## Rattus norvegicus Ctsc (Dipeptidyl peptidase 1)

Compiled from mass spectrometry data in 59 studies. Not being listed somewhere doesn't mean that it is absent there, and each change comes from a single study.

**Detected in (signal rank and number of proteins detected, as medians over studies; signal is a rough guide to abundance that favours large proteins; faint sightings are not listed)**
- NR8383 cells | #88 of 3700 (2 studies, 74 to 100)
- NR8383 macrophages | #88 of 1300 (1 study)
- intestinal fluid | #64 of 480 (1 study)
- atrial cardiomyocytes | #410 of 4400 (1 study)
- urine | #270 of 1900 (1 study)
- bronchoalveolar lavage fluid | #140 of 470 (1 study)
- spleen | #480 of 2600 (1 study)
- lung | #700 of 5100 (3 studies, 680 to 1100)
- liver | #570 of 3300 (13 studies, middle half 460 to 770)
- thymus | #670 of 3800 (1 study)
- primary hepatocytes | #530 of 2200 (1 study)
- skin | #320 of 780 (1 study)
- colon | #600 of 1800 (1 study)
- kidney | #990 of 4000 (6 studies, 420 to 1500)
- submandibular gland | #1300 of 4700 (1 study)
- kidney tubules | #1500 of 5900 (1 study)
- heart | #1300 of 4300 (8 studies, middle half 1200 to 2200)
- right ventricle | #1800 of 5300 (1 study)
- left ventricle | #1800 of 5400 (1 study)
- testis | #1400 of 3000 (2 studies, 1100 to 1800)
- cardiomyocyte-neuron co-culture | #1300 of 2500 (1 study)
- heart left ventricle | #1600 of 3300 (4 studies, 960 to 2200)
- cardiomyocytes | #1900 of 4700 (2 studies, 1200 to 2700)
- right atrium | #2200 of 5700 (1 study)
- neurointermediate lobe of pituitary | #2500 of 7400 (2 studies, 2200 to 2800)
- left atrium | #2200 of 5600 (1 study)
- heart ventricle | #1500 of 2100 (1 study)
- glomerulus | #2600 of 6200 (1 study)
- bone marrow mesenchymal stromal cells | #3000 of 7300 (1 study)
- Sertoli cells | #2300 of 4400 (1 study)
- prostate | #2200 of 3900 (1 study)
- skeletal muscle | #2200 of 3400 (1 study)
- spermatids | #2600 of 4200 (1 study)
- spinal cord | #3100 of 4600 (2 studies, 2100 to 4200)

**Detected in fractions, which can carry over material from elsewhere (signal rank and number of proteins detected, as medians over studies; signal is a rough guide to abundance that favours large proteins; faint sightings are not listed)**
- outer renal cortex, depleted of abundant proteins | #300 of 1500 (1 study)
- juxtamedullary renal cortex, depleted of abundant proteins | #310 of 1500 (1 study)

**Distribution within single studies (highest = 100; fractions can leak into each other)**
- liver 100, spleen 39, lung 26, kidney 19, down to testis 3
- lung 100, kidney 84, skeletal muscle 34, testis 8

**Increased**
- MCAO with 1 day reperfusion vs sham [right cerebral cortex of adult rats]: 1.8× (n=4)
- MCAO with 7 days reperfusion vs sham [right cerebral cortex of adult rats]: 2.3× (n=4)
- MCAO with 14 days reperfusion vs sham [right cerebral cortex of adult rats]: 4.5× (n=4)
- NHE6 knockout vs wild type [hippocampus of 8.5-month-old male rats]: 1.8× (n=7)
- pork protein diet vs casein diet [liver of male Sprague-Dawley rats]: 1.4× (n=10)

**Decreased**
- angiotumoroid (tumor cells plus microvascular fragments) vs microvascular fragment spheroid [angiotumoroids of primary rat breast tumor cells co-cultured with adipose-derived microvascular fragments in low-attachment culture vs spheroids of rat adipose-derived microvascular fragments grown in low-attachment culture]: 2.3× (n=4)
- bile acid diet (1% w/w, 10 days) vs control diet [colonic epithelial cells isolated from male Wistar Munich rats]: 1.4× (n=5)
- Tbx18 transduction vs GFP transduction [neonatal rat ventricular myocytes in culture]: 1.7× (n=5)

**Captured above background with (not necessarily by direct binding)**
- vinculin pull-down vs IgG control [immunoprecipitates from cultured rat cardiomyocytes]: quantified only in Vinculin IP (n=3)

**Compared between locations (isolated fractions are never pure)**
- brain vs liver [Rattus norvegicus]: quantified only in liver (n=3)
- defect callus with scaffold vs contralateral bone, non-diabetic rats, 21 days [femoral bone tissue of rats]: 1.5× higher (n=4)
- kidney vs liver [Rattus norvegicus]: 2.6× lower (n=3)
- tubules vs glomeruli, after ex vivo perifusion [Rattus norvegicus]: 3.5× higher (n=3)
- liver vs brain [Rattus norvegicus]: quantified only in liver (n=8, technical repeats)
- leg muscle vs kidney [Rattus norvegicus]: 2.2× lower (n=4)
- testis vs liver, both fresh frozen [Rattus norvegicus]: 11× lower (n=4)
- testis vs kidney [Rattus norvegicus]: 10× lower (n=4)